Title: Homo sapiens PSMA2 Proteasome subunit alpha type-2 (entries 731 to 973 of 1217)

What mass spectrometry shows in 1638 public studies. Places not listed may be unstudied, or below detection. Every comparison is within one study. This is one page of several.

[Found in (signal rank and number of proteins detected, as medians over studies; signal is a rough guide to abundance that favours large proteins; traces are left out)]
• monocyte-derived dendritic cells  #780 of 2100 (1 study)
• gingival epithelial cells  #580 of 1100 (1 study)
• brainstem  #1100 of 4000 (1 study)
• Flp-In T-REx 293 cells  #1600 of 8300 (1 study)
• surgical drain fluid  #710 of 1700 (1 study)
• CuFi-5 cells  #1000 of 3700 (1 study)
• BT-549 cells  #1300 of 5900 (4 studies, 520 to 1900)
• PEER cells  #1000 of 3400 (1 study)
• heart left ventricle  #960 of 3100 (5 studies, 610 to 1300)
• HGEK-16 gingival keratinocytes (Homo sapiens with Aggregatibacter aphrophilus with Aggregatibacter actinomycetemcomitans)  #1000 of 3300 (1 study)
• A-498 cells  #1300 of 5300 (2 studies, 820 to 1700)
• SNU-C5 cells (Homo sapiens with Escherichia coli)  #1700 of 9100 (1 study)
• NCI-H1568 cells  #1500 of 7200 (1 study)
• embryoid bodies  #1500 of 7200 (1 study)
• meninges  #920 of 2800 (2 studies, 840 to 990)
• NCI-H23 cells  #1300 of 5400 (2 studies, 1000 to 1600)
• NP/inner annulus fibrosus  #550 of 990 (1 study)
• fibroblastic foci  #910 of 2700 (1 study)
• cerebral cortex  #1200 of 4600 (6 studies, 340 to 2000)
• dental pulp  #520 of 870 (1 study)
• iris  #930 of 2800 (1 study)
• endometrial organoids  #580 of 1100 (1 study)
• muscle-tendon tissue  #980 of 3000 (1 study)
• lung alveoli  #740 of 1700 (1 study)
• placental villi (Homo sapiens with Zika virus)  #1000 of 3200 (1 study)
• iPSC-derived retinal pigment epithelium  #1600 of 7600 (1 study)
• temporal artery  #1200 of 4200 (1 study)
• luminal progenitor cells  #1400 of 5800 (1 study)
• epidermis  #790 of 1900 (3 studies, 390 to 1500)
• stem cell-derived islets  #1200 of 4700 (1 study)
• renal proximal tubular epithelial cells  #1600 of 7500 (1 study)
• iPSC-derived neuronal cells  #1600 of 7600 (1 study)
• interventricular septum  #1400 of 5400 (1 study)
• SUIT-2.028 cells  #760 of 1700 (1 study)
• dermal microvascular endothelial cells  #1500 of 6700 (2 studies, 770 to 2200)
• lentoid bodies  #1700 of 8700 (1 study)
• nasal mucosa  #540 of 860 (1 study)
• HPAF-II cells  #1100 of 3800 (2 studies, 710 to 1600)
• SNU-C5 cells  #1700 of 8000 (1 study)
• renal proximal tubular epithelial cells (Homo sapiens with BK polyomavirus)  #1600 of 7500 (1 study)
• Burkitt lymphoma tumor  #1300 of 4900 (1 study)
• femoral artery  #1100 of 3600 (1 study)
• mature scar  #700 of 1400 (1 study)
• glioblastoma stem cells  #1000 of 2900 (2 studies, 600 to 1400)
• MOLT-16 cells  #1100 of 3400 (1 study)
• CCRF-CEM cells  #1100 of 3600 (1 study)
• cardiac microtissue  #1100 of 3300 (1 study)
• intestine  #930 of 2400 (2 studies, 720 to 1100)
• saliva (microbial community with Homo sapiens)  #650 of 1100 (1 study)
• podocytes  #1000 of 2700 (2 studies, 290 to 1700)
• hCMEC/D3 cells  #1400 of 5500 (2 studies, 970 to 1900)
• mesangial cells  #1600 of 6800 (1 study)
• neural stem cell spheroids  #1000 of 2600 (1 study)
• HPAC cells  #960 of 2400 (3 studies, 590 to 1300)
• glioma stem cells  #1700 of 7000 (3 studies, 630 to 1700)
• anus  #1000 of 2600 (1 study)
• duodenum  #760 of 1500 (1 study)
• occipital artery  #1300 of 4200 (1 study)
• appendix  #890 of 2000 (1 study)
• BPH1 cells  #790 of 1600 (1 study)
• ERα-CALUX cells  #1400 of 4700 (1 study)
• blood platelets  #1000 of 2600 (4 studies, 550 to 1500)
• K029A cells  #1600 of 6600 (1 study)
• bone marrow stromal stem cells  #1200 of 3700 (1 study)
• ovarian carcinoma  #1300 of 4400 (1 study)
• glomerulus  #860 of 1800 (4 studies, 250 to 970)
• amnion  #920 of 2100 (1 study)
• cholangiocytes  #1700 of 7500 (1 study)
• prefrontal cortex  #820 of 1600 (3 studies, 480 to 2800)
• soleus muscle  #1400 of 4700 (2 studies, 820 to 2000)
• H1975 cells  #1100 of 3000 (1 study)
• HGEK-16 gingival keratinocytes (Homo sapiens with Aggregatibacter actinomycetemcomitans)  #1200 of 3300 (1 study)
• metastatic tumor  #930 of 2100 (1 study)
• HFE cells  #830 of 1700 (1 study)
• intrahepatic cholangiocarcinoma cell lines  #1100 of 2700 (1 study)
• substantia nigra  #1200 of 3200 (4 studies, 680 to 2500)
• PL45 cells  #1000 of 2500 (1 study)
• drain fluid  #790 of 1500 (1 study)
• SGBS preadipocytes  #1000 of 2600 (1 study)
• pancreatic ductal adenocarcinoma cells  #780 of 1400 (1 study)
• 1411H cells  #950 of 2100 (1 study)
• aortic valve  #1300 of 3800 (1 study)
• cortical plate  #1100 of 2600 (1 study)
• HFFF-TERT fibroblasts (Homo sapiens with Human betaherpesvirus 5)  #1800 of 7000 (2 studies, 1500 to 2000)
• MEL202 R625G-DEG cells  #1900 of 7900 (1 study)
• macrophages  #1300 of 3600 (2 studies, 360 to 2200)
• synovial membrane  #1800 of 7000 (1 study)
• WI-38 cells  #1100 of 2500 (1 study)
• ML-2 cells  #1600 of 5800 (1 study)
• MDA-MB-231-LM2 cells  #1600 of 5600 (1 study)
• amniotic fluid cells  #1000 of 2200 (2 studies, 970 to 1100)
• paraganglioma  #1300 of 3500 (1 study)
• ventricular zone  #1100 of 2600 (1 study)
• aortic smooth muscle cells  #1600 of 5300 (1 study)
• temporal lobe  #1300 of 3800 (1 study)
• AML blasts  #1700 of 5800 (2 studies, 500 to 2800)
• naive pluripotent stem cells  #1400 of 4300 (1 study)
• left atrial appendage  #1000 of 2200 (1 study)
• SK-BR-3 cells  #1700 of 5600 (3 studies, 500 to 1900)
• pancreatic tumor epithelium  #1300 of 3200 (1 study)
• MCF7 and T47D cells  #1900 of 7400 (1 study)
• HFF cells infected with parasites (Toxoplasma gondii with Homo sapiens)  #1400 of 4000 (1 study)
• T2 cells  #1500 of 4700 (1 study)
• ovarian clear cell carcinoma cells  #1800 of 6100 (1 study)
• myocardium  #1200 of 2800 (1 study)
• LM2 cells  #2000 of 7400 (1 study)
• HPNE cells  #1600 of 4900 (1 study)
• frontal cortex  #1400 of 3900 (4 studies, 980 to 1700)
• pancreatic tumor stroma  #1000 of 1900 (1 study)
• gastric tumor tissue immune cells  #940 of 1600 (1 study)
• H460 cells  #1600 of 4800 (2 studies, 880 to 2300)
• gastric tumor stroma  #920 of 1500 (1 study)
• oocytes  #1000 of 1900 (1 study)
• medulla oblongata  #1300 of 2900 (1 study)
• maternal-fetal contact region  #820 of 1200 (1 study)
• seminal vesicle  #1000 of 1800 (1 study)
• gastric tumor tissue  #910 of 1500 (1 study)
• HCA2 fibroblasts  #1100 of 2000 (1 study)
• LN-18 cells  #1100 of 2300 (1 study)
• pancreatic tumor  #1200 of 2600 (3 studies, 630 to 1200)
• HD-MB03 cells  #1600 of 4300 (2 studies, 720 to 2500)
• fibroblasts (Homo sapiens with Murine respirovirus)  #2100 of 7300 (1 study)
• uterine fluid  #1200 of 2400 (1 study)
• TEX cells  #2000 of 6800 (1 study)
• tubulointerstitium  #880 of 1300 (1 study)
• lung airway cells  #960 of 1500 (1 study)
• pleura  #1900 of 5500 (1 study)
• differentiated neural progenitor cells  #1900 of 5900 (1 study)
• urine  #1300 of 2300 (2 studies, 840 to 1700)
• PC-3 and PC-3M cells  #1300 of 2600 (1 study)
• N/TERT-1 keratinocytes  #2200 of 6900 (1 study)
• THP-1 macrophages (Homo sapiens with Vaccinia virus)  #2200 of 7200 (1 study)
• liver spheroids  #1600 of 3700 (2 studies, 920 to 2300)
• craniopharyngioma  #1600 of 3600 (1 study)
• hippocampus  #1800 of 4200 (3 studies, 1300 to 2500)
• temporal cortex  #1900 of 4800 (2 studies, 1400 to 2400)
• HCT-15 cells  #2100 of 5900 (2 studies, 790 to 3500)
• spleen  #1600 of 3200 (1 study)
• metastatic pancreatic ductal adenocarcinoma tumor  #2400 of 7000 (1 study)
• iPSC-derived cardioids  #2000 of 4600 (1 study)
• OV231 cells  #2500 of 7200 (1 study)
• entorhinal cortex  #2100 of 4800 (1 study)
• meibomian gland carcinoma cells  #1800 of 3800 (1 study)
• premotor cortex  #1900 of 3700 (1 study)
• frontal lobe  #1700 of 3000 (1 study)
• occipital cortex  #1900 of 3800 (1 study)
• proximal tubular epithelial cells  #2600 of 6400 (1 study)
• neuroblastoma cells  #2000 of 3800 (1 study)
• trigeminal ganglion  #1600 of 2300 (1 study)
• PEO1 cells  #2600 of 6300 (1 study)
• CA1 region of hippocampus  #2400 of 5300 (1 study)
• D283 Med cells  #3600 of 9600 (1 study)
• OCI-Ly1 cells  #3300 of 7900 (1 study)
• parietal cortex  #2300 of 3700 (1 study)
• Purkinje cells  #2300 of 3400 (1 study)
• SCC13 cells  #3000 of 4400 (1 study)
• perirhinal cortex  #3200 of 4900 (1 study)
• GSC456 glioblastoma stem cells  #3800 of 7000 (1 study)
• JJN-3 cells  #5200 of 8400 (1 study)
• NCI-H929 cells  #5200 of 8500 (1 study)

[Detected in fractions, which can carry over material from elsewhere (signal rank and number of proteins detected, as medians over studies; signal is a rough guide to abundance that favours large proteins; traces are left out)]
• LNCaP cells, extracellular vesicles  #18 of 3800 (1 study)
• IMR-90 cells, soluble fraction  #87 of 7100 (1 study)
• endothelial cells, extracellular vesicles  #36 of 1100 (1 study)
• DiFi cells, extracellular nanoparticles  #42 of 1300 (1 study)
• HEK293T cells, microsomes  #130 of 6400 (1 study)
• LS1034 cells, culture medium  #130 of 5700 (1 study)
• pancreatic ductal adenocarcinoma cells, secretome  #100 of 3100 (1 study)
• SW480 cells, culture medium  #120 of 3700 (2 studies, 67 to 180)
• THP-1 cells, culture medium  #100 of 2000 (1 study)
• cingulate gyrus, sarkosyl-insoluble fraction  #79 of 1100 (1 study)
• umbilical vein endothelial cells, culture medium  #29 of 120 (1 study)
• RL95-2 cells, extracellular vesicles  #100 of 1400 (1 study)
• MT-2 cells, culture medium (Homo sapiens with human T-lymphotropic virus 1)  #78 of 830 (1 study)
• red blood cells, membranes  #80 of 770 (2 studies, 64 to 97)
• apoptotic bodies, extracellular vesicles  #140 of 2200 (1 study)
• breast fibroblasts, extracellular vesicles  #100 of 1100 (1 study)
• MHCC97L cells, culture medium  #100 of 1100 (1 study)
• HEK293T cells, extracellular vesicles  #150 of 2100 (2 studies, 140 to 150)
• AGS cells, extracellular vesicles  #120 of 1400 (1 study)
• PC-3 cells, extracellular vesicles  #210 of 3600 (1 study)
• lung cancer cell lines, culture medium  #220 of 4100 (1 study)
• colorectal cancer cell lines, culture medium  #220 of 4100 (1 study)
• Brodmann area 39 cortex, sarkosyl-insoluble fraction  #120 of 1200 (1 study)
• H1299 cells, nuclear inclusions  #210 of 3300 (1 study)
• RKO cells, culture medium  #170 of 2200 (1 study)
• HCT116 cells, culture medium  #180 of 2400 (2 studies, 130 to 230)
• ASC52telo cells, extracellular vesicles  #230 of 3700 (1 study)
• red blood cells, membrane vesicles  #77 of 410 (1 study)
• HEK293T cells, gel filtration complex fractions  #160 of 1500 (1 study)
• glioblastoma cells, culture medium  #190 of 2300 (2 studies, 150 to 240)
• HEK293F cells, cytoplasm  #300 of 5700 (1 study)
• N/TERT keratinocytes, culture medium  #110 of 740 (1 study)
• HEK293 cells, cytosol  #200 of 2200 (2 studies, 69 to 340)
• breast cancer cell lines, culture medium  #170 of 1500 (1 study)
• HT-29 cells, culture medium  #210 of 2200 (1 study)
• MCF-7 cells, culture medium  #110 of 580 (1 study)
• AGS cells, extracellular vesicles (Homo sapiens with Helicobacter pylori)  #190 of 1600 (1 study)
• engineered vascular tissue, soluble extract  #420 of 8100 (1 study)
• COLO 205 cells, culture medium  #220 of 2200 (1 study)
• C-33 A cells, cytoplasm  #240 of 2300 (1 study)
• 3D bone model, culture medium  #250 of 2300 (1 study)
• Caco-2 cells, culture medium  #240 of 2100 (2 studies, 230 to 250)
• HNSCC cell lines, culture medium  #290 of 3000 (1 study)
• induced pluripotent stem cells, culture medium  #210 of 1600 (1 study)
• MIA PaCa-2 cells, culture medium  #270 of 2600 (2 studies, 240 to 310)
• Man-13 embryonic stem cells, culture medium  #260 of 2300 (1 study)
• frontal cortex, sarkosyl-insoluble fraction  #200 of 1400 (2 studies, 190 to 220)
• iPSC-derived cardiomyocytes, culture medium  #220 of 1500 (1 study)
• BEAS-2B cells, cytoplasm  #360 of 3800 (1 study)
• umbilical vein endothelial cells, mitochondria  #320 of 2900 (1 study)
• MDA-MB-231 cells, membranes  #390 of 4300 (1 study)
• LoVo cells, culture medium  #280 of 2100 (1 study)
• pancreatic cancer cell lines, culture medium  #330 of 2900 (2 studies, 300 to 360)
• HUVEC, culture medium  #340 of 3100 (1 study)
• HEK293 cells, culture medium  #270 of 1900 (2 studies, 250 to 280)
• MDA-MB-231 cells, cytosol  #400 of 4200 (1 study)
• Jurkat cells, extracellular vesicles  #240 of 1600 (1 study)
• HPDE cells, culture medium  #270 of 2000 (1 study)
• NGP cells, plasma membrane  #460 of 5500 (1 study)
• blood, depleted of abundant proteins  #170 of 710 (1 study)
• MDA-MB-231 cells, extracellular vesicles  #270 of 1800 (2 studies, 180 to 360)
• MIA PaCa-2 cells, membranes  #300 of 2300 (1 study)
• cerebral organoids, extracellular vesicles  #220 of 1300 (1 study)
• vascular smooth muscle cells, extracellular vesicles  #400 of 3900 (1 study)
• OMM2.5 cells, extracellular vesicles  #260 of 1600 (1 study)
• cancer-associated fibroblasts, culture medium  #410 of 4100 (1 study)
• BLaER1 cells, chromatin  #460 of 4800 (1 study)
• KG-1a cells, SMA-resistant membranes  #350 of 2700 (1 study)
• brain microvascular endothelial cells, culture medium  #280 of 1700 (1 study)
• AC16 cells, extracellular vesicles  #310 of 2000 (1 study)
• U937 cells, culture medium  #310 of 2100 (1 study)
• Huh7 cells, culture medium  #260 of 1400 (1 study)
• spinal microtissues, culture medium  #200 of 830 (1 study)
• hippocampus, RIPA buffer extract  #450 of 4200 (1 study)
• hippocampus, lysis buffer extract  #460 of 4300 (1 study)
• adipocytes, culture medium  #280 of 1600 (1 study)
• HEK293F cells, cytosol  #390 of 2900 (1 study)
• U2OS cells, mitochondria-enriched membranes  #450 of 3900 (1 study)
• pancreatic stellate cells, culture medium  #330 of 2100 (1 study)
• JEG-3 cells, extracellular vesicles (Homo sapiens with Zika virus)  #290 of 1600 (1 study)
• dental pulp stem cells, culture medium  #350 of 2300 (1 study)
• THP-1 macrophages, culture medium  #250 of 1100 (2 studies, 200 to 290)
• BxPC-3 cells, culture medium  #380 of 2600 (1 study)